Title: Salmo salar Clusterin (LOC106607816) [A0A1S3S8J7]

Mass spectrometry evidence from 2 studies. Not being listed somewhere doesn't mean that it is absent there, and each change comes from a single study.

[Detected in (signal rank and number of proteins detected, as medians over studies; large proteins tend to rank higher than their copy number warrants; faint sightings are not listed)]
- blood serum; rank 300 of 440 (1 study)
- pituitary gland; rank 4400 of 9400 (1 study)
- medulla oblongata; rank 4900 of 9100 (1 study)